COL9A2 (Collagen type IX alpha 2 chain) in Bos taurus

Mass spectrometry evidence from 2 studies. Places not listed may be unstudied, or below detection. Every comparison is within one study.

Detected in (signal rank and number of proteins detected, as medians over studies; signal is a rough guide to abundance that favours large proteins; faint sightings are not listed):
vitreous humor: #560 of 1200 (1 study)

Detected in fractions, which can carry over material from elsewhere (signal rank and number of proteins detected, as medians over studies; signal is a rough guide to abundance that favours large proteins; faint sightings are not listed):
articular cartilage, culture medium: #56 of 470 (1 study)

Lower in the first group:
TNFα/IL-6/sIL-6R cytokines vs untreated, in culture medium of knee articular cartilage explants from 1-2-week-old calves: 5.3-fold (n=3)
injury plus cytokines vs untreated, in culture medium of knee articular cartilage explants from 1-2-week-old calves: 2.8-fold (n=3)
dexamethasone vs untreated, in culture medium of knee articular cartilage explants from 1-2-week-old calves: 2.7-fold (n=3)
dexamethasone vs none, both after mechanical injury, in culture medium of knee articular cartilage explants from 1-2-week-old calves: 2.9-fold (n=3)